# CALY Neuron-specific vesicular protein calcyon in Homo sapiens

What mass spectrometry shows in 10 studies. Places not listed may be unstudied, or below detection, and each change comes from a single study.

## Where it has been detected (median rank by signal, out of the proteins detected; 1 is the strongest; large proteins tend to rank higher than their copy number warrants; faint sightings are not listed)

• cerebrospinal fluid	no. 470 of 1100 (8 studies, middle half 430 to 520)
• iPSC-derived dopaminergic neurons	no. 5700 of 8800 (1 study)

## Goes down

• MG132 vs DMSO in complete medium, in human HEK293T cells: 2.6-fold (n=4)
• MLN4924 vs DMSO in complete medium, in human HEK293T cells: 3.5-fold (n=4)

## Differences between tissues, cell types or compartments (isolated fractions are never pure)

• extracellular vesicles vs input CSF, in Homo sapiens cerebrospinal fluid: quantified only in input CSF (n=2, technical repeats)